# Pre-mRNA-splicing factor CWC24 (CWC24), Saccharomyces cerevisiae

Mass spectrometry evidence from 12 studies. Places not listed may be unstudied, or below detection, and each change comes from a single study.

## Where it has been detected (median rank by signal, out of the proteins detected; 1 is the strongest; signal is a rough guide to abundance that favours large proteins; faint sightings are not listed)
• cultured cells  rank 2400 of 4100 (7 studies, 590 to 2700)

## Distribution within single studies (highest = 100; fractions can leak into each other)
• fractions of cultured cells: 30 kDa filter retentate 100, 50 kDa filter retentate 30

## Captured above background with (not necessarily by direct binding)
• Utp18-GFP pull-down vs GFP alone, both with empty vector, in GFP-Trap pull-downs from baker's yeast cells: quantified only in Utp18 ev (n=4)

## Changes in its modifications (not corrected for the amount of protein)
• S26 phosphorylation (P53769): nitrogen starvation vs exponential growth, wild type, in Saccharomyces cerevisiae wild-type cells grown in synthetic dextrose complete medium: 1.5x higher (n=6)
• S33 phosphorylation (P53769): 8 days of starvation vs exponential growth, both untreated, in Saccharomyces cerevisiae cells grown in SD medium: 3.5x lower (n=3)
• S33 phosphorylation (P53769): starvation vs exponential growth, in Saccharomyces cerevisiae BY4741 cells: 4.4x lower (n=2)